Title: ap2b1 (AP complex subunit beta), Danio rerio [Q6NYJ9]

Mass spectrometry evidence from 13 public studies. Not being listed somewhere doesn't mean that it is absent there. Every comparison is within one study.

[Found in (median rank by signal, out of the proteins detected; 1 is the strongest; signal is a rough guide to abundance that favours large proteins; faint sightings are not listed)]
- tectum and habenula	rank 210 of 720 (1 study)
- PAC2 cells	rank 660 of 6400 (1 study)
- eye	rank 430 of 2700 (1 study)
- telencephalon	rank 250 of 700 (1 study)
- atrium	rank 780 of 5300 (1 study)
- embryo	rank 610 of 2700 (2 studies, 450 to 770)
- ventricle	rank 850 of 5000 (1 study)
- larval trunk	rank 920 of 5700 (1 study)
- larva	rank 500 of 1300 (1 study)
- liver	rank 1000 of 5200 (1 study)
- gastrointestinal tract	rank 610 of 1700 (1 study)
- sperm	rank 1300 of 4700 (1 study)
- heart	rank 640 of 1200 (1 study)
- endothelial cells	rank 1200 of 2000 (1 study)

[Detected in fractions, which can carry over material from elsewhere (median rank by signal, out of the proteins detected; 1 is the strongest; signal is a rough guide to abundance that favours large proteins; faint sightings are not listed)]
- retina photoreceptors, outer segments	rank 210 of 1000 (1 study)

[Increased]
- day 28 (late stationary phase) vs day 4 (early exponential phase), in zebrafish PAC2 embryonic cell line cultured cells: 1.5-fold (n=3)

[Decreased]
- eif2b3 knockout vs wild type, in deyolked whole zebrafish larvae: 1.3-fold (n=3)